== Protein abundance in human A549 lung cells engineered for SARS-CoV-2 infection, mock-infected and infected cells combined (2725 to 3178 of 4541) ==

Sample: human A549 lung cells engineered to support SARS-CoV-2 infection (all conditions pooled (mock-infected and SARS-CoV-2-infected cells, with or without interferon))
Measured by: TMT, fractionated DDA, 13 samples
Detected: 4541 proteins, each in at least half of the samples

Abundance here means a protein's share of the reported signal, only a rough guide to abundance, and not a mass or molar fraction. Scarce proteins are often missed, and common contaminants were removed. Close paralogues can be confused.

gene	accession	abundance (ppm)
CPSF2	Q9P2I0	42
MRPS11	P82912	42
POLD2	P49005	42
GTF2B	Q00403	42
SMAD4	Q13485	42
DHX57	Q6P158	41
FGD6	Q6ZV73	41
MRPL22	Q9NWU5	41
NDUFB3	O43676	41
UPF3B	Q9BZI7	41
CHMP1B	Q7LBR1	41
NSUN5/NSUN5P2	Q96P11	41
ITPR3	Q14573	41
NAA25	Q14CX7	41
SEPTIN8	Q92599	41
ARHGEF11	O15085	41
RRP7A	Q9Y3A4	41
NIF3L1	Q9GZT8	41
CTSA	P10619	41
MORF4L1	Q9UBU8	41
TLN2	Q9Y4G6	41
VTI1B	Q9UEU0	41
PSMB10	P40306	41
CLASP1	Q7Z460	41
MX1/MX2	P20591	41
TGOLN2	O43493	41
OXSR1	O95747	41
DUSP12	Q9UNI6	40
SCO1	O75880	40
XAB2	Q9HCS7	40
TRIP11	Q15643	40
NFYC	Q13952	40
PM20D2	Q8IYS1	40
DDX20	Q9UHI6	40
PEX19	P40855	40
C1D	Q13901	40
BTF3L4	Q96K17	40
NDUFA6	P56556	40
EXOC5	O00471	40
DPY30	Q9C005	40
SKIC2	Q15477	40
GTF3C5	Q9Y5Q8	40
COPS7A	Q9UBW8	40
ARMT1	Q9H993	40
PRAG1	Q86YV5	40
PODXL	O00592	40
CNPY3	Q9BT09	40
NSMCE2	Q96MF7	40
NADK2	Q4G0N4	40
POM121C	A8CG34	40
COPS7B	Q9H9Q2	40
RWDD1	Q9H446	40
PPIE	Q9UNP9	40
LEMD3	Q9Y2U8	40
LAMTOR3	Q9UHA4	40
PCYT1A	P49585	40
PPHLN1	Q8NEY8	40
GNL1	P36915	40
AFG2B	Q9BVQ7	40
GTF3C4	Q9UKN8	40
LLGL2	Q6P1M3	40
ITCH	Q96J02	39
RABGEF1	Q9UJ41	39
RBMS2	Q15434	39
ITPK1	Q13572	39
TXLNG	Q9NUQ3	39
IPO9	Q96P70	39
DDX51	Q8N8A6	39
MET	P08581	39
MRPL2	Q5T653	39
TRIP4	Q15650	39
NECAP2	Q9NVZ3	39
DCTD	P32321	39
VPS37A	Q8NEZ2	39
RFC1	P35251	39
S100A14	Q9HCY8	39
SEC63	Q9UGP8	39
ORC3	Q9UBD5	39
APOOL	Q6UXV4	39
AP1B1	Q10567	39
CDA	P32320	39
ASMTL	O95671	39
TMX3	Q96JJ7	39
POLR2J3/POLR2J2/POLR2J	Q9H1A7	39
GIT1	Q9Y2X7	39
VPS45	Q9NRW7	39
MIPEP	Q99797	39
OGFR	Q9NZT2	39
K7ESF4	K7ESF4	39
TXN2	Q99757	39
PPP4R1	Q8TF05	39
ZNF512	Q96ME7	39
CBX8	Q9HC52	38
FNTB	P49356	38
LAMA5	O15230	38
ATAD1	Q8NBU5	38
NCBP3	Q53F19	38
YAP1	P46937	38
MT-ATP8	P03928	38
ZC3HAV1L	Q96H79	38
CARMIL1	Q5VZK9	38
CDCP1	Q9H5V8	38
XPO7	Q9UIA9	38
CREB1	P16220	38
SYNE2	Q8WXH0	38
MTA3	Q9BTC8	38
PPP1R2/PPP1R2B	P41236	38
SOAT1	P35610	38
PDZD11	Q5EBL8	38
SMAP1	Q8IYB5	38
CXCL5	P42830	38
PPM1B	O75688	38
DHPS	P49366	38
EPCAM	P16422	38
VCPIP1	Q96JH7	38
MFAP1	P55081	38
EXOC7	Q9UPT5	38
SAMHD1	Q9Y3Z3	38
CCDC91	Q7Z6B0	38
SERF2	P84101	38
BCL2L1	Q07817	38
MIEN1	Q9BRT3	37
YTHDC1	Q96MU7	37
MFF	Q9GZY8	37
TRIO	O75962	37
PREB	Q9HCU5	37
COX17	Q14061	37
FBXO22	Q8NEZ5	37
MBD2	Q9UBB5	37
DHX16	O60231	37
HERC2	O95714	37
AGO2	Q9UKV8	37
ADGRG1	Q9Y653	37
FIS1	Q9Y3D6	37
NKIRAS2	Q9NYR9	37
JAK1	P23458	37
KDM2A	Q9Y2K7	37
WDR55	Q9H6Y2	37
MPG	P29372	37
FANCI	Q9NVI1	37
WDR3	Q9UNX4	37
SRPK2	P78362	37
PATL1	Q86TB9	37
BTAF1	O14981	36
CD55	P08174	36
CUX1	Q13948	36
NDUFS5	O43920	36
DDX28	Q9NUL7	36
ABCF3	Q9NUQ8	36
ATP1B3	P54709	36
TPD52L1	Q16890	36
TBCC	Q15814	36
TRAPPC4	Q9Y296	36
TRIOBP	Q9H2D6	36
SBNO1	A3KN83	36
SEC24B	O95487	36
TBL3	Q12788	36
WASL	O00401	36
SPAST	Q9UBP0	36
AK4	P27144	36
ABRACL	Q9P1F3	36
DST	Q03001	36
GPAT3	Q53EU6	36
TOP3B	O95985	36
TRAFD1	O14545	36
CENPF	P49454	35
DHX38	Q92620	35
HIBCH	Q6NVY1	35
RLIG1	Q8N999	35
ANKRD17	O75179	35
TNFAIP8	O95379	35
ANAPC16	Q96DE5	35
ELP3	Q9H9T3	35
FAH	P16930	35
NPEPL1	Q8NDH3	35
GCNT3	O95395	35
TBC1D4	O60343	35
FAR1	Q8WVX9	35
ATP5F1D	P30049	35
C15orf40	Q8WUR7	35
SNRPG/SNRPGP15	P62308	35
LYSMD2	Q8IV50	35
VIL1	P09327	35
RPS4Y1	P22090	35
STX12	Q86Y82	35
BPHL	Q86WA6	35
USP36	Q9P275	35
SCAMP3	O14828	35
AMIGO2	Q86SJ2	35
DOHH	Q9BU89	35
TAF9/TAF9B	Q16594	35
PTP4A2/PTP4A1	Q12974	34
SENP3	Q9H4L4	34
NELFB	Q8WX92	34
KHDC4	Q7Z7F0	34
EPHX2	P34913	34
WBP2	Q969T9	34
NUP160	Q12769	34
TYMS	P04818	34
WDR11	Q9BZH6	34
ERCC6L	Q2NKX8	34
NOC4L	Q9BVI4	34
LCMT1	Q9UIC8	34
PELO	Q9BRX2	34
PLCD3	Q8N3E9	34
BAIAP2	Q9UQB8	34
LPGAT1	Q92604	34
HDAC6	Q9UBN7	34
H3-3A	P84243	34
CCNT1	O60563	34
PPM1F	P49593	34
ARIH2	O95376	34
POLR2G	P62487	34
RELB	Q01201	34
HDDC2	Q7Z4H3	33
GEMIN6	Q8WXD5	33
SMYD5	Q6GMV2	33
CGGBP1	Q9UFW8	33
POGZ	Q7Z3K3	33
GMPPA	Q96IJ6	33
RDH14	Q9HBH5	33
ZFP36L1	Q07352	33
COX20	Q5RI15	33
SIRT1	Q96EB6	33
NEB	P20929	33
RABGAP1	Q9Y3P9	33
MRPL57	Q9BQC6	33
TUBB4A	P04350	33
MECR	Q9BV79	33
ABCC4	O15439	33
HM13	Q8TCT9	33
PI4K2A	Q9BTU6	33
MLKL	Q8NB16	33
LLGL1	Q15334	33
TTC19	Q6DKK2	33
BPNT2	Q9NX62	33
SMG9	Q9H0W8	33
NIT1	Q86X76	33
XIAP	P98170	33
NUDCD1	Q96RS6	33
ZNRD2	O60232	33
CISD3	P0C7P0	33
SEPTIN10	Q9P0V9	33
C19orf53	Q9UNZ5	33
HMCES	Q96FZ2	33
DDAH2	O95865	33
TRMT61A	Q96FX7	33
GOSR1	O95249	32
YTHDF1	Q9BYJ9	32
ABHD11	Q8NFV4	32
CYC1	P08574	32
DNAJB6	O75190	32
MGLL	Q99685	32
VPS11	Q9H270	32
MRPS33	Q9Y291	32
SORBS3	O60504	32
PAAF1	Q9BRP4	32
CDKN2AIP	Q9NXV6	32
ATP5MJ	P56378	32
NUP58	Q9BVL2	32
DCTN5	Q9BTE1	32
NARS2	Q96I59	32
GLYR1	Q49A26	32
SPATA20	Q8TB22	32
BNIP1	Q12981	32
PACSIN3	Q9UKS6	32
FCF1	Q9Y324	32
DRG2	P55039	32
CYP2S1	Q96SQ9	32
METTL13	Q8N6R0	32
CDK6	Q00534	32
SUN2	Q9UH99	32
GEMIN8	Q9NWZ8	32
XPNPEP3	Q9NQH7	32
NDUFAF4	Q9P032	32
CDC42EP4	Q9H3Q1	32
SDF2L1	Q9HCN8	32
LRWD1	Q9UFC0	32
HSD17B8	Q92506	32
HSPA12A	O43301	32
FAM162A	Q96A26	32
KIF14	Q15058	32
CIRBP	Q14011	32
PRDX2	P32119	32
DIMT1	Q9UNQ2	32
TEAD1/TEAD4/TEAD3/…	P28347	32
UTP15	Q8TED0	32
GOSR2	O14653	32
STAT5B/STAT5A	P51692	31
SACM1L	Q9NTJ5	31
ATP5IF1	Q9UII2	31
NAE1	Q13564	31
DNAJB12	Q9NXW2	31
CDH2	P19022	31
ZNF706	Q9Y5V0	31
FAF1	Q9UNN5	31
USP22	Q9UPT9	31
TPMT	P51580	31
EXOC6	Q8TAG9	31
PSPH	P78330	31
SETDB1	Q15047	31
CASK	O14936	31
CTDP1	Q9Y5B0	31
ABCD3	P28288	31
CLGN	O14967	31
SPC25	Q9HBM1	31
PIP4K2C	Q8TBX8	31
DDX31	Q9H8H2	31
ARHGAP5	Q13017	31
LRRC20	Q8TCA0	31
NDUFB8	O95169	31
PRKACA	P17612	31
EXOC4	Q96A65	31
PHIP	Q8WWQ0	31
RETSAT	Q6NUM9	31
SPCS2	Q15005	31
EXOC3	O60645	31
DICER1	Q9UPY3	31
CHD1	O14646	31
LBR	Q14739	31
PIGT	Q969N2	31
MRPL32	Q9BYC8	31
COMMD6	Q7Z4G1	31
C11orf68	Q9H3H3	31
UBQLN2	Q9UHD9	31
OSGEP	Q9NPF4	31
CCN1	O00622	31
RSRC2	Q7L4I2	31
RFK	Q969G6	31
NVL	O15381	31
TCP11L1	Q9NUJ3	30
PLCG1	P19174	30
SERPINB8	P50452	30
DNAJA3	Q96EY1	30
OSTF1	Q92882	30
SELENBP1	Q13228	30
MOCS2	O96007	30
STAG2	Q8N3U4	30
PTGS2	P35354	30
CRTAP	O75718	30
TBC1D10B	Q4KMP7	30
SMARCC1	Q92922	30
MBOAT7	Q96N66	30
DNAJC1	Q96KC8	30
LBH	Q53QV2	30
MGME1	Q9BQP7	30
ZNF281	Q9Y2X9	30
PHAX	Q9H814	30
UBE2A	P49459	30
GALNT4	Q8N4A0	30
PURB	Q96QR8	30
ITGA5	P08648	30
TTN	Q8WZ42	30
IMP4	Q96G21	30
CCDC9	Q9Y3X0	30
PDCD10	Q9BUL8	30
BCKDHA	P12694	30
TMX2	Q9Y320	30
QRICH1	Q2TAL8	30
VAMP8	Q9BV40	30
UBL5	Q9BZL1	30
BRD4	O60885	30
CLCC1	Q96S66	30
B4GALT1	P15291	29
FAM98C	Q17RN3	29
SEMA3C	Q99985	29
TCF25	Q9BQ70	29
SEC11A	P67812	29
RBM12B	Q8IXT5	29
CDK5	Q00535	29
GOLM1	Q8NBJ4	29
SLAIN2	Q9P270	29
SPAG5	Q96R06	29
RAD23A	P54725	29
ZC3H11A/ZC3H11B	O75152	29
MTOR	P42345	29
CD38	P28907	29
MGST3	O14880	29
APOA5	Q6Q788	29
EML1	O00423	29
SRBD1	Q8N5C6	29
GPATCH8	Q9UKJ3	29
TRRAP	Q9Y4A5	29
LAMTOR5	O43504	29
GMPR2	Q9P2T1	29
PIP4K2B	P78356	29
PNKP	Q96T60	29
PUDP	Q08623	29
CHID1	Q9BWS9	29
TMEM205	Q6UW68	29
AKAP9	Q99996	29
PARP14	Q460N5	29
PRCC	Q92733	29
FTO	Q9C0B1	29
SIRPA/SIRPB1	P78324	29
DDX55	Q8NHQ9	29
NDUFS7	O75251	29
NEDD1	Q8NHV4	29
SPDL1	Q96EA4	29
C9orf78	Q9NZ63	29
CKS1B	P61024	29
CXorf38	Q8TB03	29
TENT4B	Q8NDF8	29
RIOX1	Q9H6W3	29
ADO	Q96SZ5	29
MRPS12	O15235	28
HIP1R	O75146	28
SLC25A12	O75746	28
EDC3	Q96F86	28
INTS13	Q9NVM9	28
HEATR5B	Q9P2D3	28
PLAUR	Q03405	28
MED1	Q15648	28
WDR36	Q8NI36	28
RNF113A	O15541	28
MICALL1	Q8N3F8	28
CHMP6	Q96FZ7	28
ATP6V1D	Q9Y5K8	28
CNOT10	Q9H9A5	28
DHODH	Q02127	28
SLC12A4	Q9UP95	28
MKKS	Q9HB66	28
NAA40	Q86UY6	28
TBL1XR1	Q9BZK7	28
PPL	O60437	28
STXBP4	Q6ZWJ1	28
COPRS	Q9NQ92	28
RBM24/RBM38	Q9BX46	28
TOM1	O60784	28
PAIP1	Q9H074	28
RAB11FIP5	Q9BXF6	28
HPF1	Q9NWY4	28
CDK7	P50613	28
ATP5MF	P56134	28
GBP1	P32455	27
OCLN	Q16625	27
AAK1	Q6ZSR9	27
UTP11	Q9Y3A2	27
MRPL40	Q9NQ50	27
DDA1	Q9BW61	27
ISOC2	Q96AB3	27
IFIT3	O14879	27
LSM14B	Q9BX40	27
OS9	Q13438	27
FHIP2A	Q5W0V3	27
BRD8	Q9H0E9	27
RIOX2	Q8IUF8	27
CAMSAP2	Q08AD1	27
LTV1	Q96GA3	27
CCDC51	Q96ER9	27
GPATCH1	Q9BRR8	27
MED29	Q9NX70	27
ALDH6A1	Q02252	27
AKAP8	O43823	27